Homoserine lactone

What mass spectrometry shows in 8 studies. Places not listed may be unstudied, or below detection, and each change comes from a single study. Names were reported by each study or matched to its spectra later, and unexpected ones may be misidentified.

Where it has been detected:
  edible part (Beta vulgaris); 1 study
  edible part (Capsicum annuum); 1 study
  edible part (Fragaria x ananassa); 1 study
  liver (Homo sapiens); 1 study
  A549 cells (Homo sapiens); 1 study
  A549 cells (Homo sapiens with Rickettsia parkeri); 1 study
  IMR-90 cells (Homo sapiens); 1 study
  edible part (Lactuca sativa); 1 study
  blood plasma (Mus musculus); 1 study
  edible part (Ocimum basilicum); 1 study
  cultured cells (Porphyromonas gingivalis); 1 study
  edible part (Solanum lycopersicum); 1 study
  edible part (Spinacia oleracea); 1 study
  edible part (Zea mays); 1 study

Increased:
  pSymA deletion vs wild type — intracellular metabolites of Sinorhizobium meliloti Rm2011 cells grown in M9 minimal medium with sucrose — 2.1x (n=5)

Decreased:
  nit1 knockout vs wild type — leaves of soil-grown Arabidopsis thaliana Col-0 plants, 4 weeks old — 2.7x (n=6)